Homo sapiens COL9A1 (Collagen alpha-1(IX) chain)

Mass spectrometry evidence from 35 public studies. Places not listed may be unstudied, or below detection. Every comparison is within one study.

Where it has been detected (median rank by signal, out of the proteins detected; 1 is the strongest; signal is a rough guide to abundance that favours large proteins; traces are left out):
- NP/inner annulus fibrosus	rank 140 of 990 (1 study)
- inner annulus fibrosus	rank 130 of 970 (1 study)
- nucleus pulposus	rank 140 of 830 (1 study)
- outer annulus fibrosus	rank 210 of 1500 (1 study)
- articular cartilage deep zone	rank 59 of 99 (1 study)
- articular cartilage middle zone	rank 65 of 110 (1 study)
- articular cartilage	rank 200 of 630 (3 studies, 120 to 350)
- vitreous humor	rank 260 of 650 (2 studies, 150 to 370)
- aqueous humor	rank 400 of 740 (6 studies, 230 to 450)
- amniotic fluid	rank 750 of 1700 (2 studies, 450 to 1100)
- midbrain organoids	rank 1400 of 6300 (1 study)
- iPSC-derived macrophages	rank 2100 of 9100 (1 study)
- NLF cells	rank 1500 of 3600 (1 study)
- articular chondrocytes	rank 2200 of 7200 (1 study)
- pancreatic β-like cell spheroids	rank 1400 of 2400 (1 study)
- skeletal muscle	rank 2300 of 5100 (1 study)
- colon goblet cells	rank 2900 of 6800 (1 study)
- CD4+CCR6+ T cells	rank 2700 of 5000 (1 study)
- transplanted colon organoids	rank 3200 of 4700 (1 study)
- cerebral organoids	rank 3900 of 6900 (2 studies, 3400 to 4500)
- colon organoids	rank 4700 of 7500 (1 study)
- Merkel cell carcinoma xenograft tumor (Homo sapiens with Mus musculus)	rank 7300 of 11000 (1 study)

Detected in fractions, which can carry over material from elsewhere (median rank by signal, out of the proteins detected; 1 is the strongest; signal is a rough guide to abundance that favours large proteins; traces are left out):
- glioblastoma cells, culture medium	rank 540 of 2300 (1 study)
- ASC52telo cells, extracellular vesicles	rank 1000 of 3700 (1 study)

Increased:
- proliferative early-passage human IMR90 lung fibroblasts; hydrogen peroxide (2 h, lysed 24 h later) vs untreated: 1.7-fold (n=3)
- human iPSC-derived cardiomyocytes; day 60 vs day 5 of maturation, cTnC D65A mutant: 6.3-fold (n=3)

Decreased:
- extracellular vesicles isolated from human amniotic fluid; term vs second trimester gestation: quantified only in Second trimester (n=6)
- proliferative early-passage human IMR90 lung fibroblasts; Inflachromene (5 days) vs untreated: 5.7-fold (n=3)
- extracellular vesicles secreted by human MOLM-14 acute myeloid leukemia cells; 100 nM crenolanib vs DMSO control: 1.4-fold (n=3)
- human OMM2.5 uveal melanoma cells expressing Cas9 with a doxycycline-inducible CDS2 sgRNA; doxycycline-induced CDS2 knockout vs DMSO vehicle: 1.7-fold (n=3)

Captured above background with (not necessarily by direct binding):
- streptavidin pull-downs from sucrose-gradient fractions of human cells expressing MyrPalm-BirA* vs streptavidin pull-downs from sucrose-gradient fractions of human cells expressing BirA*; MyrPalm-BirA* with biotin vs non-targeted BirA*: quantified only in MyrPalm plus biotin (n=2)
- BioID proximity-labelled proteins from human T-REx HEK293 cells; NS2A BioID vs negative control: 12-fold (n=3)
- BioID proximity-labelled proteins from human T-REx HEK293 cells; NS2B BioID vs negative control: 8.8-fold (n=4)
- BioID proximity-labelled proteins from human T-REx HEK293 cells; NS4B BioID vs negative control: 9-fold (n=4)